# ZEAMMB73_Zm00001d036086, Enolase in Zea mays [A0A1D6LKN6]

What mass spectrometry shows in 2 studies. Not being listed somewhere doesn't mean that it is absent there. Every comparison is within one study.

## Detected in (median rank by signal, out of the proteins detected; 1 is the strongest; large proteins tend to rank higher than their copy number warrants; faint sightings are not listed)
- embryo; rank 40 of 1700 (1 study)
- callus; rank 94 of 1400 (1 study)
- root; rank 3400 of 5200 (1 study)

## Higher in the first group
- callus induced from mature embryo (one month) vs mature embryo, in callus induced in culture from mature zygotic embryos of maize Tuxpeño VS-535 vs mature zygotic embryos of maize Tuxpeño VS-535: 1.7-fold (n=3)

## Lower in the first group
- mature embryo vs immature embryo, in mature zygotic embryos of maize Tuxpeño VS-535 vs immature zygotic embryos of maize Tuxpeño VS-535: 1.9-fold (n=3)